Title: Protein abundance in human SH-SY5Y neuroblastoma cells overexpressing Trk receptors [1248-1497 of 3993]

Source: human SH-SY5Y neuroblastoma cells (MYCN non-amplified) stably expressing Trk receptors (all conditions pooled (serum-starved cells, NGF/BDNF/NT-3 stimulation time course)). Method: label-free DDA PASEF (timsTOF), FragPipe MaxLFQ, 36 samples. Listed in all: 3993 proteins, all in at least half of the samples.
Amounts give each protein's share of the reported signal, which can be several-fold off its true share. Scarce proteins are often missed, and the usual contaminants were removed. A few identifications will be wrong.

1248. NCAPH – Condensin complex subunit 2 [Q15003] [160 ppm]
1249. CHGB – Secretogranin-1 [P05060] [160 ppm]
1250. ELOB – Elongin-B [Q15370] [160 ppm]
1251. EIF3J – Eukaryotic translation initiation factor 3 subunit J [O75822] [160 ppm]
1252. RAB2A – Ras-related protein Rab-2A [P61019] [160 ppm]
1253. HK2 – Hexokinase-2 [P52789] [160 ppm]
1254. NCAPD2 – Condensin complex subunit 1 [Q15021] [160 ppm]
1255. TAF10 – Transcription initiation factor TFIID subunit 10 [Q12962] [160 ppm]
1256. PDS5B – Sister chromatid cohesion protein PDS5 homolog B [Q9NTI5] [160 ppm]
1257. NOC3L – Nucleolar complex protein 3 homolog [Q8WTT2] [160 ppm]
1258. UBE4B – Ubiquitin conjugation factor E4 B [O95155] [160 ppm]
1259. EIF2S2 – Eukaryotic translation initiation factor 2 subunit 2 [P20042] [160 ppm]
1260. PFDN4 – Prefoldin subunit 4 [Q9NQP4] [160 ppm]
1261. NDUFA13 – NADH dehydrogenase [ubiquinone] 1 alpha subcomplex subunit 13 [Q9P0J0] [160 ppm]
1262. PRKAR2A – cAMP-dependent protein kinase type II-alpha regulatory subunit [P13861] [160 ppm]
1263. NANS – N-acetylneuraminate-9-phosphate synthase [Q9NR45] [160 ppm]
1264. UPF1 – Regulator of nonsense transcripts 1 [Q92900] [160 ppm]
1265. EHD1 – EH domain-containing protein 1 [Q9H4M9] [160 ppm]
1266. PRKAR1A – cAMP-dependent protein kinase type I-alpha regulatory subunit [P10644] [160 ppm]
1267. ADD1 – Alpha-adducin [P35611] [160 ppm]
1268. PEPD – Xaa-Pro dipeptidase [P12955] [160 ppm]
1269. XPNPEP1 – Xaa-Pro aminopeptidase 1 [Q9NQW7] [160 ppm]
1270. CORO1B – Coronin-1B [Q9BR76] [160 ppm]
1271. RAB35 – Ras-related protein Rab-35 [Q15286] [160 ppm]
1272. PPP1CA – Serine/threonine-protein phosphatase PP1-alpha catalytic subunit [P62136] [160 ppm, detected in 34 of 36]
1273. MTX2 – Metaxin-2 [O75431] [160 ppm]
1274. PQBP1 – Polyglutamine-binding protein 1 [O60828] [160 ppm]
1275. SREK1 – Splicing regulatory glutamine/lysine-rich protein 1 [Q8WXA9] [160 ppm]
1276. APEH – Acylamino-acid-releasing enzyme [P13798] [150 ppm]
1277. RPA2 – Replication protein A 32 kDa subunit [P15927] [150 ppm]
1278. PRRC2C – Protein PRRC2C [Q9Y520] [150 ppm]
1279. ARHGAP1 – Rho GTPase-activating protein 1 [Q07960] [150 ppm]
1280. SCAF4 – SR-related and CTD-associated factor 4 [O95104] [150 ppm]
1281. UBE2M – NEDD8-conjugating enzyme Ubc12 [P61081] [150 ppm, detected in 35 of 36]
1282. BZW1 – eIF5-mimic protein 2 [Q7L1Q6] [150 ppm]
1283. ELP2 – Elongator complex protein 2 [Q6IA86] [150 ppm]
1284. BLMH – Bleomycin hydrolase [Q13867] [150 ppm]
1285. SV2A – Synaptic vesicle glycoprotein 2A [Q7L0J3] [150 ppm]
1286. TJP1 – Tight junction protein 1 [Q07157] [150 ppm]
1287. CTPS1 – CTP synthase 1 [P17812] [150 ppm]
1288. EIF5B – Eukaryotic translation initiation factor 5B [O60841] [150 ppm]
1289. RNMT – mRNA cap guanine-N(7) methyltransferase [O43148] [150 ppm]
1290. RNF7 – RING-box protein 2 [Q9UBF6] [150 ppm]
1291. CNOT1 – CCR4-NOT transcription complex subunit 1 [A5YKK6] [150 ppm]
1292. RPL13A – Large ribosomal subunit protein uL13 [P40429] [150 ppm]
1293. LASP1 – LIM and SH3 domain protein 1 [Q14847] [150 ppm]
1294. NENF – Neudesin [Q9UMX5] [150 ppm]
1295. QRICH1 – Transcriptional regulator QRICH1 [Q2TAL8] [150 ppm]
1296. SRPRA – Signal recognition particle receptor subunit alpha [P08240] [150 ppm]
1297. RPLP1 – Large ribosomal subunit protein P1 [P05386] [150 ppm]
1298. COX7C – Cytochrome c oxidase subunit 7C, mitochondrial [P15954] [150 ppm]
1299. PLD3 – 5'-3' exonuclease PLD3 [Q8IV08] [150 ppm]
1300. UFL1 – E3 UFM1-protein ligase 1 [O94874] [150 ppm]
1301. SRP54 – Signal recognition particle subunit SRP54 [P61011] [150 ppm]
1302. RTN1 – Reticulon-1 [Q16799] [150 ppm]
1303. GRSF1 – G-rich sequence factor 1 [Q12849] [150 ppm]
1304. ATOX1 – Copper transport protein ATOX1 [O00244] [150 ppm]
1305. DNTTIP2 – Deoxynucleotidyltransferase terminal-interacting protein 2 [Q5QJE6] [150 ppm]
1306. DUSP3 – Dual specificity protein phosphatase 3 [P51452] [150 ppm, detected in 22 of 36]
1307. PHYHIPL – Phytanoyl-CoA hydroxylase-interacting protein-like [Q96FC7] [150 ppm]
1308. CKS1B – Cyclin-dependent kinases regulatory subunit 1 [P61024] [150 ppm]
1309. PLIN3 – Perilipin-3 [O60664] [150 ppm]
1310. RTN3 – Reticulon-3 [O95197] [150 ppm]
1311. ACSL3 – Fatty acid CoA ligase Acsl3 [O95573] [150 ppm]
1312. TSG101 – Tumor susceptibility gene 101 protein [Q99816] [150 ppm]
1313. PRKRA – Interferon-inducible double-stranded RNA-dependent protein kinase activator A [O75569] [150 ppm]
1314. NDUFB5 – NADH dehydrogenase [ubiquinone] 1 beta subcomplex subunit 5, mitochondrial [O43674] [150 ppm]
1315. ARL8B – ADP-ribosylation factor-like protein 8B [Q9NVJ2] [150 ppm, detected in 35 of 36]
1316. SEC13 – Protein SEC13 homolog [P55735] [150 ppm]
1317. FARSA – Phenylalanine--tRNA ligase alpha subunit [Q9Y285] [150 ppm]
1318. SSR4 – Translocon-associated protein subunit delta [P51571] [150 ppm]
1319. MAP2 – Microtubule-associated protein 2 [P11137] [150 ppm]
1320. PDS5A – Sister chromatid cohesion protein PDS5 homolog A [Q29RF7] [150 ppm]
1321. MAGEA4 – Melanoma-associated antigen 4 [P43358] [150 ppm, detected in 24 of 36]
1322. SON – Protein SON [P18583] [150 ppm]
1323. CBX8 – Chromobox protein homolog 8 [Q9HC52] [150 ppm]
1324. SLC3A2 – Amino acid transporter heavy chain SLC3A2 [P08195] [150 ppm]
1325. SUPT4H1 – Transcription elongation factor SPT4 [P63272] [150 ppm, detected in 35 of 36]
1326. MRPL15 – Large ribosomal subunit protein uL15m [Q9P015] [150 ppm]
1327. KPNA3 – Importin subunit alpha-4 [O00505] [150 ppm]
1328. ACADM – Medium-chain specific acyl-CoA dehydrogenase, mitochondrial [P11310] [150 ppm]
1329. HGS – Hepatocyte growth factor-regulated tyrosine kinase substrate [O14964] [150 ppm]
1330. NUP205 – Nuclear pore complex protein Nup205 [Q92621] [150 ppm]
1331. CNN2 – Calponin-2 [Q99439] [150 ppm]
1332. PHF6 – PHD finger protein 6 [Q8IWS0] [150 ppm]
1333. WDR3 – WD repeat-containing protein 3 [Q9UNX4] [150 ppm]
1334. CSNK2A2 – Casein kinase II subunit alpha' [P19784] [150 ppm]
1335. PRPSAP2 – Phosphoribosyl pyrophosphate synthase-associated protein 2 [O60256] [150 ppm]
1336. MRE11 – Double-strand break repair protein MRE11 [P49959] [150 ppm]
1337. RBM17 – Splicing factor 45 [Q96I25] [150 ppm]
1338. PYCR1 – Pyrroline-5-carboxylate reductase 1, mitochondrial [P32322] [150 ppm]
1339. VPS26A – Vacuolar protein sorting-associated protein 26A [O75436] [150 ppm]
1340. NOC2L – Nucleolar complex protein 2 homolog [Q9Y3T9] [150 ppm]
1341. NUP98 – Nuclear pore complex protein Nup98-Nup96 [P52948] [150 ppm]
1342. COG4 – Conserved oligomeric Golgi complex subunit 4 [Q9H9E3] [150 ppm]
1343. MLEC – Malectin [Q14165] [150 ppm]
1344. USP7 – Ubiquitin carboxyl-terminal hydrolase 7 [Q93009] [150 ppm]
1345. ENY2 – Transcription and mRNA export factor ENY2 [Q9NPA8] [150 ppm]
1346. TIMM44 – Mitochondrial import inner membrane translocase subunit TIM44 [O43615] [150 ppm]
1347. RET – Proto-oncogene tyrosine-protein kinase receptor Ret [P07949] [150 ppm]
1348. RAB1A – Ras-related protein Rab-1A [P62820] [150 ppm]
1349. GRPEL1 – GrpE protein homolog 1, mitochondrial [Q9HAV7] [150 ppm]
1350. PSMD8 – 26S proteasome non-ATPase regulatory subunit 8 [P48556] [150 ppm]
1351. RGPD1 – RANBP2-like and GRIP domain-containing protein 1 [P0DJD0] [150 ppm, detected in 23 of 36]
1352. ARF6 – ADP-ribosylation factor 6 [P62330] [150 ppm]
1353. TNPO3 – Transportin-3 [Q9Y5L0] [150 ppm]
1354. TACO1 – Translational activator of cytochrome c oxidase 1 [Q9BSH4] [150 ppm]
1355. CPNE1 – Copine-1 [Q99829] [150 ppm]
1356. PSMG4 – Proteasome assembly chaperone 4 [Q5JS54] [150 ppm]
1357. DIABLO – Diablo IAP-binding mitochondrial protein [Q9NR28] [150 ppm]
1358. NUBP1 – Cytosolic Fe-S cluster assembly factor NUBP1 [P53384] [150 ppm, detected in 35 of 36]
1359. SEC61A1 – Protein transport protein Sec61 subunit alpha isoform 1 [P61619] [150 ppm]
1360. GAR1 – H/ACA ribonucleoprotein complex subunit 1 [Q9NY12] [150 ppm]
1361. IMP4 – U3 small nucleolar ribonucleoprotein protein IMP4 [Q96G21] [150 ppm]
1362. SDF4 – 45 kDa calcium-binding protein [Q9BRK5] [150 ppm]
1363. SDF2L1 – Stromal cell-derived factor 2-like protein 1 [Q9HCN8] [150 ppm]
1364. DAP3 – Small ribosomal subunit protein mS29 [P51398] [150 ppm]
1365. RSF1 – Remodeling and spacing factor 1 [Q96T23] [150 ppm]
1366. ATP6V1A – V-type proton ATPase catalytic subunit A [P38606] [150 ppm]
1367. DIS3 – Exosome complex exonuclease RRP44 [Q9Y2L1] [150 ppm]
1368. CRK – Adapter molecule crk [P46108] [150 ppm]
1369. GSTK1 – Glutathione S-transferase kappa 1 [Q9Y2Q3] [150 ppm]
1370. NCOA5 – Nuclear receptor coactivator 5 [Q9HCD5] [150 ppm]
1371. VAPA – Vesicle-associated membrane protein-associated protein A [Q9P0L0] [150 ppm]
1372. DNPH1 – 5-hydroxymethyl-dUMP N-hydrolase [O43598] [150 ppm]
1373. DEK – Protein DEK [P35659] [150 ppm]
1374. XAB2 – Pre-mRNA-splicing factor SYF1 [Q9HCS7] [140 ppm]
1375. TMX1 – Thioredoxin-related transmembrane protein 1 [Q9H3N1] [140 ppm]
1376. NUP153 – Nuclear pore complex protein Nup153 [P49790] [140 ppm]
1377. FTSJ3 – pre-rRNA 2'-O-ribose RNA methyltransferase FTSJ3 [Q8IY81] [140 ppm]
1378. MTA2 – Metastasis-associated protein MTA2 [O94776] [140 ppm]
1379. NCLN – BOS complex subunit NCLN [Q969V3] [140 ppm]
1380. DYNC1I1 – Cytoplasmic dynein 1 intermediate chain 1 [O14576] [140 ppm, detected in 34 of 36]
1381. RALA – Ras-related protein Ral-A [P11233] [140 ppm]
1382. TP53BP2 – Apoptosis-stimulating of p53 protein 2 [Q13625] [140 ppm]
1383. SBDS – Ribosome maturation protein SBDS [Q9Y3A5] [140 ppm]
1384. GOT2 – Aspartate aminotransferase, mitochondrial [P00505] [140 ppm]
1385. DDX46 – Probable ATP-dependent RNA helicase DDX46 [Q7L014] [140 ppm]
1386. UBL4A – Ubiquitin-like protein 4A [P11441] [140 ppm, detected in 35 of 36]
1387. PGAM5 – Serine/threonine-protein phosphatase PGAM5, mitochondrial [Q96HS1] [140 ppm]
1388. PTPRF – Receptor-type tyrosine-protein phosphatase F [P10586] [140 ppm, detected in 30 of 36]
1389. APOO – MICOS complex subunit MIC26 [Q9BUR5] [140 ppm]
1390. GGA3 – ADP-ribosylation factor-binding protein GGA3 [Q9NZ52] [140 ppm]
1391. THOP1 – Thimet oligopeptidase [P52888] [140 ppm]
1392. SHMT2 – Serine hydroxymethyltransferase, mitochondrial [P34897] [140 ppm]
1393. SEH1L – Nucleoporin SEH1 [Q96EE3] [140 ppm]
1394. DCAKD – Dephospho-CoA kinase domain-containing protein [Q8WVC6] [140 ppm]
1395. PLOD1 – Procollagen-lysine,2-oxoglutarate 5-dioxygenase 1 [Q02809] [140 ppm]
1396. WBP11 – WW domain-binding protein 11 [Q9Y2W2] [140 ppm]
1397. MIA3 – Transport and Golgi organization protein 1 homolog [Q5JRA6] [140 ppm]
1398. NAT10 – RNA cytidine acetyltransferase [Q9H0A0] [140 ppm]
1399. CAND2 – Cullin-associated NEDD8-dissociated protein 2 [O75155] [140 ppm]
1400. KPNA1 – Importin subunit alpha-5 [P52294] [140 ppm]
1401. AGK – Acylglycerol kinase, mitochondrial [Q53H12] [140 ppm]
1402. CKAP5 – Cytoskeleton-associated protein 5 [Q14008] [140 ppm]
1403. SYAP1 – Synapse-associated protein 1 [Q96A49] [140 ppm]
1404. CCDC12 – Coiled-coil domain-containing protein 12 [Q8WUD4] [140 ppm]
1405. MRPS23 – Small ribosomal subunit protein mS23 [Q9Y3D9] [140 ppm]
1406. C11orf98 – Uncharacterized protein C11orf98 [E9PRG8] [140 ppm]
1407. MAPK14 – Mitogen-activated protein kinase 14 [Q16539] [140 ppm, detected in 34 of 36]
1408. FAF2 – FAS-associated factor 2 [Q96CS3] [140 ppm]
1409. UBA6 – Ubiquitin-like modifier-activating enzyme 6 [A0AVT1] [140 ppm]
1410. RNF40 – E3 ubiquitin-protein ligase BRE1B [O75150] [140 ppm]
1411. GNG2 – Guanine nucleotide-binding protein G(I)/G(S)/G(O) subunit gamma-2 [P59768] [140 ppm]
1412. LAMB1 – Laminin subunit beta-1 [P07942] [140 ppm]
1413. VPS25 – Vacuolar protein-sorting-associated protein 25 [Q9BRG1] [140 ppm]
1414. NUP62 – Nuclear pore glycoprotein p62 [P37198] [140 ppm]
1415. PPP1R14B – Protein phosphatase 1 regulatory subunit 14B [Q96C90] [140 ppm]
1416. MPDU1 – Mannose-P-dolichol utilization defect 1 protein [O75352] [140 ppm]
1417. SMS – Spermine synthase [P52788] [140 ppm]
1418. SNX6 – Sorting nexin-6 [Q9UNH7] [140 ppm]
1419. ACTL6A – Actin-like protein 6A [O96019] [140 ppm]
1420. ESYT1 – Extended synaptotagmin-1 [Q9BSJ8] [140 ppm]
1421. HIBCH – 3-hydroxyisobutyryl-CoA hydrolase, mitochondrial [Q6NVY1] [140 ppm]
1422. IGF2R – Cation-independent mannose-6-phosphate receptor [P11717] [140 ppm]
1423. IST1 – IST1 homolog [P53990] [140 ppm]
1424. CNDP2 – Cytosolic non-specific dipeptidase [Q96KP4] [140 ppm]
1425. HMOX2 – Heme oxygenase 2 [P30519] [140 ppm]
1426. MRPS31 – Small ribosomal subunit protein mS31 [Q92665] [140 ppm]
1427. ELMOD2 – ELMO domain-containing protein 2 [Q8IZ81] [140 ppm]
1428. SNRPE – Small nuclear ribonucleoprotein E [P62304] [140 ppm]
1429. RDX – Radixin [P35241] [140 ppm]
1430. HINT2 – Adenosine 5'-monophosphoramidase HINT2 [Q9BX68] [140 ppm]
1431. RNH1 – Ribonuclease inhibitor [P13489] [140 ppm]
1432. SEC62 – Translocation protein SEC62 [Q99442] [140 ppm]
1433. NSD2 – Histone-lysine N-methyltransferase NSD2 [O96028] [140 ppm]
1434. PPME1 – Protein phosphatase methylesterase 1 [Q9Y570] [140 ppm]
1435. PLPBP – Pyridoxal phosphate homeostasis protein [O94903] [140 ppm]
1436. GOT1 – Aspartate aminotransferase, cytoplasmic [P17174] [140 ppm]
1437. GTF2F1 – General transcription factor IIF subunit 1 [P35269] [140 ppm]
1438. NOSIP – Nitric oxide synthase-interacting protein [Q9Y314] [140 ppm]
1439. PRDX5 – Peroxiredoxin-5, mitochondrial [P30044] [140 ppm]
1440. UBE2V1 – Ubiquitin-conjugating enzyme E2 variant 1 [Q13404] [140 ppm]
1441. MAP2K6 – Dual specificity mitogen-activated protein kinase kinase 6 [P52564] [140 ppm]
1442. DCP1A – mRNA-decapping enzyme 1A [Q9NPI6] [140 ppm]
1443. IDI1 – Isopentenyl-diphosphate Delta-isomerase 1 [Q13907] [140 ppm]
1444. ZC3H18 – Zinc finger CCCH domain-containing protein 18 [Q86VM9] [140 ppm]
1445. PYCR2 – Pyrroline-5-carboxylate reductase 2 [Q96C36] [140 ppm]
1446. PSMB2 – Proteasome subunit beta type-2 [P49721] [140 ppm]
1447. HSDL2 – Hydroxysteroid dehydrogenase-like protein 2 [Q6YN16] [140 ppm]
1448. ATG4B – Cysteine protease ATG4B [Q9Y4P1] [140 ppm]
1449. DHX38 – Pre-mRNA-splicing factor ATP-dependent RNA helicase PRP16 [Q92620] [140 ppm]
1450. PRKACA – cAMP-dependent protein kinase catalytic subunit alpha [P17612] [140 ppm]
1451. SLC2A1 – Solute carrier family 2, facilitated glucose transporter member 1 [P11166] [140 ppm]
1452. GALNT2 – Polypeptide N-acetylgalactosaminyltransferase 2 [Q10471] [140 ppm]
1453. EXOSC7 – Exosome complex component RRP42 [Q15024] [140 ppm]
1454. DDAH2 – Putative hydrolase DDAH2 [O95865] [140 ppm]
1455. COPS2 – COP9 signalosome complex subunit 2 [P61201] [140 ppm]
1456. ARHGEF1 – Rho guanine nucleotide exchange factor 1 [Q92888] [140 ppm]
1457. AP2M1 – AP-2 complex subunit mu [Q96CW1] [140 ppm]
1458. ATP6V1G1 – V-type proton ATPase subunit G 1 [O75348] [140 ppm]
1459. TBRG4 – FAST kinase domain-containing protein 4 [Q969Z0] [140 ppm]
1460. TIMM9 – Mitochondrial import inner membrane translocase subunit Tim9 [Q9Y5J7] [140 ppm]
1461. DDX39A – ATP-dependent RNA helicase DDX39A [O00148] [140 ppm]
1462. PPP2R5D – Serine/threonine-protein phosphatase 2A 56 kDa regulatory subunit delta isoform [Q14738] [140 ppm]
1463. CCAR1 – Cell division cycle and apoptosis regulator protein 1 [Q8IX12] [140 ppm]
1464. MRPL40 – Large ribosomal subunit protein mL40 [Q9NQ50] [140 ppm, detected in 35 of 36]
1465. CACNA2D1 – Voltage-dependent calcium channel subunit alpha-2/delta-1 [P54289] [140 ppm]
1466. RRM1 – Ribonucleoside-diphosphate reductase large subunit [P23921] [140 ppm]
1467. UBE2A – Ubiquitin-conjugating enzyme E2 A [P49459] [140 ppm]
1468. TBL3 – Transducin beta-like protein 3 [Q12788] [140 ppm]
1469. FN3K – Fructosamine-3-kinase [Q9H479] [140 ppm]
1470. SMCHD1 – Structural maintenance of chromosomes flexible hinge domain-containing protein 1 [A6NHR9] [140 ppm]
1471. HPCAL1 – Hippocalcin-like protein 1 [P37235] [140 ppm]
1472. PTPN1 – Tyrosine-protein phosphatase non-receptor type 1 [P18031] [140 ppm]
1473. TCF4 – Transcription factor 4 [P15884] [140 ppm]
1474. NCAM1 – Neural cell adhesion molecule 1 [P13591] [140 ppm]
1475. NLN – Neurolysin, mitochondrial [Q9BYT8] [140 ppm]
1476. XRCC1 – DNA repair protein XRCC1 [P18887] [140 ppm]
1477. CAT – Catalase [P04040] [140 ppm]
1478. UCHL3 – Ubiquitin carboxyl-terminal hydrolase isozyme L3 [P15374] [140 ppm]
1479. HAGH – Hydroxyacylglutathione hydrolase, mitochondrial [Q16775] [140 ppm]
1480. GNPDA1 – Glucosamine-6-phosphate deaminase 1 [P46926] [140 ppm]
1481. RAB3GAP1 – Rab3 GTPase-activating protein catalytic subunit [Q15042] [140 ppm]
1482. MPHOSPH10 – U3 small nucleolar ribonucleoprotein protein MPP10 [O00566] [140 ppm]
1483. AP2A2 – AP-2 complex subunit alpha-2 [O94973] [140 ppm]
1484. PPIL3 – Peptidyl-prolyl cis-trans isomerase-like 3 [Q9H2H8] [140 ppm]
1485. CUTA – Protein CutA [O60888] [140 ppm, detected in 34 of 36]
1486. PCM1 – Pericentriolar material 1 protein [Q15154] [140 ppm]
1487. METAP2 – Methionine aminopeptidase 2 [P50579] [140 ppm]
1488. HIBADH – 3-hydroxyisobutyrate dehydrogenase, mitochondrial [P31937] [130 ppm]
1489. UBE3A – Ubiquitin-protein ligase E3A [Q05086] [130 ppm]
1490. CDK2AP1 – Cyclin-dependent kinase 2-associated protein 1 [O14519] [130 ppm]
1491. PRPF3 – U4/U6 small nuclear ribonucleoprotein Prp3 [O43395] [130 ppm]
1492. DIAPH1 – Protein diaphanous homolog 1 [O60610] [130 ppm]
1493. SRSF11 – Serine/arginine-rich splicing factor 11 [Q05519] [130 ppm]
1494. UBE2S – Ubiquitin-conjugating enzyme E2 S [Q16763] [130 ppm]
1495. EXOSC5 – Exosome complex component RRP46 [Q9NQT4] [130 ppm]
1496. ARID1A – AT-rich interactive domain-containing protein 1A [O14497] [130 ppm]
1497. TMOD3 – Tropomodulin-3 [Q9NYL9] [130 ppm]